## Small molecules identified in Cerbera manghas leaves by untargeted LC-MS/MS

Leaves of the sea mango, Cerbera manghas, were extracted and analysed by reverse-phase LC-MS/MS in positive ion mode. This tree of the dogbane family is known for its toxic cardiac glycosides, which inhibit the sodium-potassium pump. Compounds were named by matching fragment spectra to reference libraries, so only a few well-matched molecules are listed.

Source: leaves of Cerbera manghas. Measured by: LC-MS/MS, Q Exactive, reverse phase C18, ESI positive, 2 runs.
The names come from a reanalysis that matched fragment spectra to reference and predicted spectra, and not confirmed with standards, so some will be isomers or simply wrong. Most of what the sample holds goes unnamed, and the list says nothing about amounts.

compound	runs_seen_in
Digitoxigenin	2/2
Dihydroactinidiolide	2/2
Loliolide	2/2

Digitoxigenin is the steroid aglycone of cardenolides such as cerberin, the main toxin of Cerbera. Spectra of the intact glycosides can also yield this aglycone as a fragment, so the match may partly come from them. Dihydroactinidiolide and loliolide are common carotenoid breakdown products in leaves.